**yfmR (Uncharacterized ABC transporter ATP-binding protein YfmR), Bacillus subtilis**

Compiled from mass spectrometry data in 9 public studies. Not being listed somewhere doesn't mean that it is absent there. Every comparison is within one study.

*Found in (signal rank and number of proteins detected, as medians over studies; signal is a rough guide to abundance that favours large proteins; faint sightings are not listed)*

  pellicle biofilm; rank 690 of 2500 (1 study)
  cultured cells; rank 690 of 1700 (6 studies, 510 to 1000)
  spores and germinating cells; rank 820 of 1500 (1 study)

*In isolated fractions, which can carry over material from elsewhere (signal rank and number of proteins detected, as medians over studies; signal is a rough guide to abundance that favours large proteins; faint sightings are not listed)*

  cultured cells, soluble fraction; rank 390 of 1700 (1 study)

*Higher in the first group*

  3% ethanol (60 min) vs untreated, in stressosome deletion strain [Bacillus subtilis PY79 cells with clean deletion of rsbRA-rsbS and all other stressosome components]: 1.6× (n=3)
  ymcA deletion vs wild type, late exponential phase [Bacillus subtilis 168 cells grown in LB]: 1.5× (n=4)

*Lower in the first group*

  subtilin-induced IsaA production (2 h) vs non-induced [cytosolic fraction of Bacillus subtilis 168 carrying pRAG3::isaA grown in LB medium]: quantified only in non-induced (n=3)